At5g49215 (Pectin lyase-like superfamily protein) in Arabidopsis thaliana

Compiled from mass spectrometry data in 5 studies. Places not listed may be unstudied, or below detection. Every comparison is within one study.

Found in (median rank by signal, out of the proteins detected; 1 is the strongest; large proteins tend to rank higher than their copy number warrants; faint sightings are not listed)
- whole plant	#4300 of 8400 (2 studies, 4200 to 4500)
- seedling	#4000 of 6500 (2 studies, 3500 to 4400)

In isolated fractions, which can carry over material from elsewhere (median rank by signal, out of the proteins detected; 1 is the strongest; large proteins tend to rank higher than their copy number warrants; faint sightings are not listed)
- leaf apoplast, apoplastic fluid (Arabidopsis thaliana with Albugo laibachii)	#340 of 2000 (1 study)
- leaf apoplast, apoplastic fluid	#350 of 1800 (1 study)
- leaf apoplast, apoplastic fluid (Arabidopsis thaliana with Albugo candida)	#600 of 2000 (1 study)

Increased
- Arabidopsis thaliana plants | nitrogen starvation vs control with nitrogen, in atg5 knockout | 4.3x (n=4)

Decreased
- Arabidopsis thaliana plants | nitrogen starvation vs control with nitrogen, in atg8 nine-gene mutant | 1.6x (n=4)